== OSCA2.3, Hyperosmolality-gated Ca2+ permeable channel 2.3, Arabidopsis thaliana ==

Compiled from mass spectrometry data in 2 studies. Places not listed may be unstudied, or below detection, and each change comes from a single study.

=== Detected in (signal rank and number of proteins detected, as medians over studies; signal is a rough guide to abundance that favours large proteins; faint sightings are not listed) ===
• seed | #4300 of 7800 (1 study)

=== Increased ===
• seeds of Arabidopsis thaliana accession Cvi-0 vs seeds of Arabidopsis thaliana accession Col-0; Cvi-0 vs Col-0, imbibed seeds, polysomal fraction: 7.3× (n=3)

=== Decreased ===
• seeds of Arabidopsis thaliana accession Col-0; imbibed (48 h) vs freshly harvested seeds, polysomal fraction: 8.7× (n=3)